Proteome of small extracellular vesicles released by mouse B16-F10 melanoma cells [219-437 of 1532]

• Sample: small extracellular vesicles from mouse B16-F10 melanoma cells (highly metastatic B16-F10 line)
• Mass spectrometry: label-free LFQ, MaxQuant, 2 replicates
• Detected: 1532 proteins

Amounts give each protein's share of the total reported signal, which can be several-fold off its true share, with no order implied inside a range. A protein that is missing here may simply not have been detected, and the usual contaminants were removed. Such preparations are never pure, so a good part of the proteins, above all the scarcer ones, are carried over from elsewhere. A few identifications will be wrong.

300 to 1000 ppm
Alpha-actinin-4 (Actn4): known location: nucleus and cytoplasm; A disintegrin and metalloproteinase with thrombospondin motifs 1 (Adamts1): known location: secreted and extracellular space; Annexin A11 (Anxa11): known location: cytoplasm and melanosome; Annexin (Anxa6); Amyloid-beta precursor protein (App): known location: cell membrane and membrane; ADP-ribosylation factor 6 (Arf6): known location: cytoplasm and cytosol; Rho GDP-dissociation inhibitor 1 (Arhgdia): known location: cytoplasm; ADP-ribosylation factor-like protein 8B (Arl8b): known location: late endosome membrane and lysosome; Acid ceramidase (Asah1): known location: lysosome and secreted; Plasma membrane calcium-transporting ATPase 1 (Atp2b1): known location: cell membrane and basolateral cell membrane; V-type proton ATPase 116 kDa subunit a 1 (Atp6v0a1): known location: cytoplasmic vesicle and clathrin-coated vesicle membrane; BAG family molecular chaperone regulator 5 (Bag5); BRO1 domain-containing protein BROX (Brox): known location: nucleus; Bone marrow stromal antigen 2 (Bst2): known location: Golgi and cell membrane; T-complex protein 1 subunit gamma (Cct3): known location: cytoplasm; T-complex protein 1 subunit delta (Cct4): known location: cytoplasm and melanosome.
T-complex protein 1 subunit epsilon (Cct5): known location: cytoplasm and cytoskeleton; T-complex protein 1 subunit zeta (Cct6a): known location: cytoplasm; T-complex protein 1 subunit theta (Cct8): known location: cytoplasm and cytoskeleton; CD82 antigen (Cd82): known location: cell membrane and cytoplasmic vesicle; Cell division control protein 42 homolog (Cdc42): known location: cell membrane and midbody; Cadherin-2 (Cdh2): known location: cell membrane and sarcolemma; Cofilin-2 (Cfl2): known location: nucleus and cytoplasm; Chloride intracellular channel protein 4 (Clic4): known location: cytoplasm and cytoskeleton; Clathrin light chain A (Clta): known location: cytoplasmic vesicle membrane and membrane; Collagen alpha-1(VI) chain (Col6a1): known location: secreted and extracellular space; Casein kinase II subunit beta (Csnk2b): known location: nucleus; Catenin alpha-1 (Ctnna1): known location: cytoplasm and cytoskeleton; Catenin beta-1 (Ctnnb1): known location: cytoplasm and nucleus; Catenin delta-1 (Ctnnd1): known location: cell junction and adherens junction; Cathepsin D (Ctsd): known location: lysosome and melanosome; Acyl-CoA-binding protein (Dbi): known location: endoplasmic reticulum and Golgi.
Epithelial discoidin domain-containing receptor 1 (Ddr1): known location: cell membrane; Dip2c protein (Dip2c); DnaJ homolog subfamily C member 7 (Dnajc7): known location: cytoplasm and nucleus; Eukaryotic initiation factor 4A-I (Eif4a1): known location: cytoplasm and perinuclear region; Embigin (Emb): known location: cell membrane and synapse; Band 4.1-like protein 2 (Epb41l2): known location: cytoplasm and cytoskeleton; Epidermal growth factor receptor kinase substrate 8 (Eps8): known location: cytoplasm and cell cortex; Protein eva-1 homolog B (Eva1b): known location: membrane; Tissue factor (F3): known location: membrane; Fatty acid synthase (Fasn): known location: cytoplasm and melanosome; Peptidyl-prolyl cis-trans isomerase FKBP1A (Fkbp1a): known location: cytoplasm and cytosol; Flotillin-1 (Flot1): known location: cell membrane and endosome; Flotillin-2 (Flot2): known location: cell membrane and membrane; Ferritin light chain 1 (Ftl1): known location: cytoplasm and cytoplasmic vesicle; Retrovirus-related Env polyprotein from Fv-4 locus (Fv4); Tyrosine-protein kinase Fyn (Fyn): known location: cytoplasm and nucleus.
Gamma-aminobutyric acid receptor-associated protein-like 2 (Gabarapl2): known location: cytoplasmic vesicle and autophagosome; Gap junction gamma-1 protein (Gjc1): known location: cell membrane and cell junction; Guanine nucleotide-binding protein subunit alpha-11 (Gna11): known location: cell membrane and cytoplasm; Guanine nucleotide-binding protein G(i) subunit alpha-3 (Gnai3): known location: cytoplasm and cell membrane; Guanine nucleotide-binding protein G(q) subunit alpha (Gnaq): known location: cell membrane and Golgi; Guanine nucleotide-binding protein G(I)/G(S)/G(O) subunit gamma-12 (Gng12): known location: cell membrane; Golgin subfamily A member 7 (Golga7): known location: Golgi; Neuronal membrane glycoprotein M6-a (Gpm6a): known location: cell membrane and cell projection; Growth factor receptor-bound protein 2 (Grb2): known location: nucleus and cytoplasm; Histone H1.3 (H1-3/H1-2): known location: nucleus and chromosome; Heparan-alpha-glucosaminide N-acetyltransferase (Hgsnat): known location: lysosome; Heat shock 70 kDa protein 1A (Hspa1a/Hspa1b): known location: cytoplasm and nucleus; Stress-70 protein, mitochondrial (Hspa9): known location: mitochondrion and nucleus; 10 kDa heat shock protein, mitochondrial (Hspe1): known location: mitochondrion; Voltage-gated hydrogen channel 1 (Hvcn1): known location: cell membrane and apical cell membrane; Interferon-induced transmembrane protein 2 (Ifitm2): known location: cell membrane and lysosome.
Interleukin-10 receptor subunit beta (Il10rb): known location: membrane; Ras GTPase-activating-like protein IQGAP1 (Iqgap1): known location: cell membrane and nucleus; IQ motif containing GTPase activating protein 3 (Iqgap3); Integrin alpha-V (Itgav): known location: cell membrane and cell junction; Chromosome-associated kinesin KIF4 (Kif4): known location: nucleus and chromosome; Galectin-1 (Lgals1): known location: secreted and extracellular space; Prolow-density lipoprotein receptor-related protein 1 (Lrp1): known location: cell membrane and membrane; Cation-dependent mannose-6-phosphate receptor (M6pr): known location: lysosome; Malate dehydrogenase, mitochondrial (Mdh2): known location: mitochondrion; Microfibril-associated glycoprotein 3 (Mfap3): known location: cell membrane; E3 ubiquitin-protein ligase MGRN1 (Mgrn1): known location: early endosome and cytoplasm; Multivesicular body subunit 12A (Mvb12a): known location: cytoplasm and cytoskeleton; Major vault protein (Mvp): known location: cytoplasm and nucleus; Myeloid-associated differentiation marker (Myadm): known location: membrane; Unconventional myosin-VIIa (Myo7a): known location: cytoplasm and cell cortex; Myoferlin (Myof): known location: cell membrane and nucleus.
Alpha-N-acetylglucosaminidase (Naglu); Alpha-soluble NSF attachment protein (Napa): known location: cell membrane; NEDD4 family-interacting protein 2 (Ndfip2): known location: endosome membrane and Golgi; Protein NDRG1 (Ndrg1): known location: cytoplasm and cytosol; E3 ubiquitin-protein ligase NEDD4 (Nedd4): known location: cytoplasm and nucleus; Neogenin (Neo1): known location: cell membrane; Neurogenic locus notch homolog protein 2 (Notch2): known location: cell membrane and nucleus; NPC intracellular cholesterol transporter 1 (Npc1): known location: late endosome membrane and lysosome; Neuropilin-1 (Nrp1): known location: mitochondrion and cell membrane; Protein disulfide-isomerase (P4hb): known location: endoplasmic reticulum and melanosome; Poly(rC)-binding protein 2 (Pcbp2): known location: nucleus and cytoplasm; D-3-phosphoglycerate dehydrogenase (Phgdh); Phosphatidylinositol 4-kinase type 2-alpha (Pi4k2a): known location: Golgi and membrane raft; Phosphatidylinositol 4-kinase type 2-beta (Pi4k2b): known location: cytoplasm and cytosol; PILR alpha-associated neural protein (Pianp): known location: membrane; Pleckstrin homology domain-containing family B member 2 (Plekhb2): known location: recycling endosome membrane.
Peptidyl-prolyl cis-trans isomerase C (Ppic): known location: cytoplasm; Protein regulator of cytokinesis 1 (Prc1): known location: nucleus and cytoplasm; Prosaposin (Psap): known location: secreted and lysosome; Tyrosine-protein phosphatase non-receptor type 11 (Ptpn11): known location: cytoplasm; Receptor-type tyrosine-protein phosphatase alpha (Ptpra): known location: cell membrane and cell junction; Receptor-type tyrosine-protein phosphatase eta (Ptprj): known location: cell membrane and cell projection; Ras-related protein Rab-10 (Rab10): known location: cytoplasmic vesicle membrane and Golgi; Ras-related protein Rab-11B (Rab11b/Rab11a): known location: recycling endosome membrane and cytoplasmic vesicle; Ras-related protein Rab-2A (Rab2a/Rab2b): known location: endoplasmic reticulum and melanosome; Ras-related protein Rab-6A (Rab6a): known location: Golgi and cytoplasmic vesicle; Ras-related protein Ral-B (Ralb): known location: cell membrane and midbody; Radixin (Rdx): known location: cell membrane and cytoplasm; Transforming protein RhoA (Rhoa): known location: cell membrane and cytoplasm; Rho-related GTP-binding protein RhoB (Rhob): known location: late endosome membrane and cell membrane; Rho-related GTP-binding protein RhoG (Rhog): known location: cell membrane; Rho-related GTP-binding protein RhoU (Rhou): known location: cell membrane and Golgi.
E3 ubiquitin-protein ligase RNF130 (Rnf130): known location: membrane and cytoplasm; Large ribosomal subunit protein uL16 (Rpl10/Rpl10l): known location: cytoplasm; Large ribosomal subunit protein eL13 (Rpl13): known location: cytoplasm; Large ribosomal subunit protein eL14 (Rpl14): known location: cytoplasm; Large ribosomal subunit protein eL15 (Rpl15): known location: cytoplasm; Large ribosomal subunit protein uL22 (Rpl17): known location: cytoplasm; Large ribosomal subunit protein eL18 (Rpl18): known location: cytoplasm and cytosol; Large ribosomal subunit protein eL6 (Rpl6): known location: cytoplasm and cytosol; Small ribosomal subunit protein uS9 (Rps16): known location: cytoplasm and nucleus; Small ribosomal subunit protein uS13 (Rps18): known location: cytoplasm; Small ribosomal subunit protein uS5 (Rps2): known location: cytoplasm and nucleus; Small ribosomal subunit protein uS3 (Rps3): known location: cytoplasm and nucleus; Small ribosomal subunit protein eS1 (Rps3a): known location: cytoplasm and nucleus; Small ribosomal subunit protein eS6 (Rps6): known location: cytoplasm and nucleus; Small ribosomal subunit protein uS4 (Rps9): known location: cytoplasm and nucleus; Secretory carrier-associated membrane protein 3 (Scamp3): known location: membrane.
Scavenger receptor class B member 1 (Scarb1): known location: cell membrane and membrane; Syndecan-1 (Sdc1): known location: membrane and secreted; Syndecan-4 (Sdc4): known location: membrane and secreted; Serpin H1 (Serpinh1): known location: endoplasmic reticulum; Neutral amino acid transporter A (Slc1a4): known location: membrane and melanosome; ADP/ATP translocase 2 (Slc25a5): known location: mitochondrion and membrane; Solute carrier family 2, facilitated glucose transporter member 1 (Slc2a1): known location: cell membrane and photoreceptor inner segment; Sodium-coupled neutral amino acid symporter 1 (Slc38a1): known location: cell membrane; Sodium bicarbonate cotransporter 3 (Slc4a7): known location: basolateral cell membrane and apical cell membrane; Synaptosomal-associated protein 23 (Snap23): known location: cell membrane and synapse; Signal peptide peptidase-like 2B (Sppl2b): known location: cell membrane and Golgi; Stomatin (Stom): known location: cell membrane and cytoplasm; Syntaxin-12 (Stx12): known location: endosome membrane and Golgi; V-type proton ATPase subunit a (Tcirg1); T-complex protein 1 subunit alpha (Tcp1): known location: cytoplasm and cytosol; TGF-beta receptor type-1 (Tgfbr1): known location: cell membrane and cell junction.
Thrombospondin-1 (Thbs1): known location: secreted and cell surface; Tight junction protein 2 (Tjp2): known location: cell junction and adherens junction; Transmembrane 9 superfamily member 2 (Tm9sf2): known location: endosome membrane and Golgi; Transmembrane protein 176A (Tmem176a): known location: membrane; Toll-interacting protein (Tollip): known location: cytoplasm and endosome; Tripeptidyl-peptidase 2 (Tpp2): known location: cytoplasm and nucleus; Tetraspanin-10 (Tspan10): known location: cell membrane; Tetraspanin-14 (Tspan14): known location: cell membrane; Tetraspanin-6 (Tspan6): known location: membrane; Tetraspanin-9 (Tspan9): known location: membrane; Protein tweety homolog 3 (Ttyh3): known location: cell membrane; Ubiquitin-like modifier-activating enzyme 1 (Uba1): known location: cytoplasm and mitochondrion; Ceramide glucosyltransferase (Ugcg): known location: Golgi; Netrin receptor UNC5C (Unc5c): known location: cell membrane and cell surface; Vesicle-associated membrane protein 3 (Vamp3): known location: early endosome membrane and recycling endosome membrane; Synaptic vesicle membrane protein VAT-1 homolog (Vat1): known location: cytoplasm and mitochondrion.
Transitional endoplasmic reticulum ATPase (Vcp): known location: cytoplasm and cytosol; Non-selective voltage-gated ion channel VDAC1 (Vdac1): known location: mitochondrion and cell membrane; Vacuolar protein sorting-associated protein 35 (Vps35): known location: cytoplasm and membrane; Vacuolar protein sorting-associated protein 37C (Vps37c): known location: late endosome membrane; Vacuolar protein sorting-associated protein 4A (Vps4a): known location: late endosome membrane and midbody; Vacuolar protein sorting-associated protein VTA1 homolog (Vta1): known location: cytoplasm and endosome membrane; Vesicle transport through interaction with t-SNAREs homolog 1B (Vti1b): known location: early endosome membrane and late endosome membrane; Y-box-binding protein 1 (Ybx1): known location: cytoplasm and nucleus; 14-3-3 protein gamma (Ywhag): known location: cytoplasm and cytosol; 14-3-3 protein theta (Ywhaq): known location: cytoplasm; Palmitoyltransferase ZDHHC20 (Zdhhc20): known location: Golgi and cell membrane.

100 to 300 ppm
Disintegrin and metalloproteinase domain-containing protein 9 (Adam9): known location: cell membrane; Adipocyte enhancer-binding protein 1 (Aebp1): known location: secreted and cytoplasm; Bifunctional purine biosynthesis protein ATIC (Atic): known location: cytoplasm and cytosol; Phospholipid-transporting ATPase IH (Atp11a): known location: cell membrane and early endosome; Multifunctional protein CAD (Cad): known location: cytoplasm and nucleus; Calnexin (Canx): known location: endoplasmic reticulum and mitochondrion; Charged multivesicular body protein 2a (Chmp2a): known location: late endosome membrane and cytoplasm; Charged multivesicular body protein 5 (Chmp5): known location: cytoplasm and cytosol; C-Maf-inducing protein (Cmip): known location: nucleus and cytoplasm; Casein kinase I isoform gamma-3 (Csnk1g3): known location: cytoplasm; DnaJ homolog subfamily C member 5 (Dnajc5): known location: cytoplasm and cytosol; Protein FAM234B (Fam234b): known location: membrane and Golgi; Gamma-aminobutyric acid receptor-associated protein-like 1 (Gabarapl1): known location: cytoplasmic vesicle and autophagosome; Glutathione hydrolase 7 (Ggt7): known location: membrane; Gap junction beta-2 protein (Gjb2): known location: cell membrane and cell junction; Guanine nucleotide-binding protein subunit alpha-13 (Gna13): known location: membrane and melanosome; Integral membrane protein GPR137B (Gpr137b): known location: lysosome.
GTPase HRas (Hras): known location: cell membrane and Golgi; Interleukin-1 receptor accessory protein (Il1rap): known location: cell membrane and secreted; Scaffold protein ILK (Ilk): known location: cell junction and focal adhesion; Importin subunit beta-1 (Kpnb1): known location: cytoplasm and nucleus; Next to BRCA1 gene 1 protein (Nbr1): known location: cytoplasm and cytoplasmic vesicle; Neural proliferation differentiation and control protein 1 (Npdc1): known location: membrane; Ornithine aminotransferase, mitochondrial (Oat): known location: mitochondrion; Protein kinase C and casein kinase II substrate protein 3 (Pacsin3): known location: cytoplasm and cell membrane; Pyruvate dehydrogenase E1 component subunit alpha, somatic form, mitochondrial (Pdha1): known location: mitochondrion; Plakophilin-4 (Pkp4): known location: cell junction and desmosome; Serine/threonine-protein phosphatase 2A 65 kDa regulatory subunit A alpha isoform (Ppp2r1a): known location: cytoplasm and nucleus; Receptor-type tyrosine-protein phosphatase mu (Ptprm): known location: cell membrane; RNA-binding protein Raly (Raly): known location: nucleus; GTP-binding nuclear protein Ran (Ran/Rasl2-9): known location: nucleus and cytoplasm; Large ribosomal subunit protein eL19 (Rpl19): known location: cytoplasm; Large ribosomal subunit protein eL27 (Rpl27): known location: cytoplasm and cytosol; Large ribosomal subunit protein uL2 (Rpl8): known location: cytoplasm.
Large ribosomal subunit protein uL10 (Rplp0): known location: nucleus and cytoplasm; Large ribosomal subunit protein P2 (Rplp2); Small ribosomal subunit protein eS26 (Rps26): known location: cytoplasm and cytosol; Small ribosomal subunit protein uS2 (Rpsa): known location: cell membrane and cytoplasm; Secretory carrier-associated membrane protein 2 (Scamp2): known location: Golgi and recycling endosome membrane; Sorting nexin-3 (Snx3): known location: early endosome and cytoplasmic vesicle; TGF-beta receptor type-2 (Tgfbr2): known location: cell membrane and membrane raft; Transmembrane 7 superfamily member 3 (Tm7sf3): known location: cell membrane; Tripeptidyl-peptidase 1 (Tpp1): known location: lysosome and melanosome; Regulator of nonsense transcripts 1 (Upf1): known location: cytoplasm and p-body; Ubiquitin carboxyl-terminal hydrolase 8 (Usp8): known location: cytoplasm and nucleus; UDP-glucuronic acid decarboxylase 1 (Uxs1): known location: Golgi; WW domain-binding protein 2 (Wbp2): known location: cytoplasm and nucleus; 14-3-3 protein eta (Ywhah): known location: cytoplasm.